**EFTUD2 – 116 kDa U5 small nuclear ribonucleoprotein component, Bos taurus [A4FUD3]**

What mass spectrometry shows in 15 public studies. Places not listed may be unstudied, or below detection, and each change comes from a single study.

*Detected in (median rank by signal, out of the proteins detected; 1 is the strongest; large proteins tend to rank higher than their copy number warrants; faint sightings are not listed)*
  peripheral blood lymphocytes  #110 of 1900 (1 study)
  MDBK cells  #380 of 3100 (1 study)
  MDBK cells (Bos taurus with Caprine alphaherpesvirus 1)  #380 of 3100 (1 study)
  testis  #560 of 4400 (1 study)
  arcuate nucleus  #560 of 4300 (1 study)
  blastocyst  #410 of 2200 (2 studies, 270 to 560)
  rumen epithelium  #560 of 3000 (1 study)
  anterior pituitary  #760 of 3800 (1 study)
  myoblasts  #1000 of 4800 (1 study)
  granulosa cells  #1000 of 4100 (1 study)
  corpus luteum  #690 of 1700 (1 study)
  cumulus cells  #880 of 2100 (1 study)
  kidney  #1500 of 5200 (1 study)
  submandibular gland  #2000 of 3100 (1 study)

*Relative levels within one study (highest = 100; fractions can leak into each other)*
  blastocyst 100, 4-6 cell embryo 6

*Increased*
  pools of 4 in vivo-developed embryos from Holstein donor cows; blastocyst vs 8-12 cell stage: quantified only in blastocyst (n=4)

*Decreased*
  corpus luteum of German Fleckvieh dairy cows; estrous cycle day 8-12 vs day 5-7: 2.9-fold (n=8)